APZ42_028864 – Complex I-B15, Daphnia magna

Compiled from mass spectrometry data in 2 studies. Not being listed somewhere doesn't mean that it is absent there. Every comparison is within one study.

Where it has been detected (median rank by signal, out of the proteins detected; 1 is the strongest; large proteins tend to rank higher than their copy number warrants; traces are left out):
  gut  #640 of 5000 (1 study)
  whole body  #770 of 4400 (1 study)
  whole organism  #1100 of 2300 (1 study)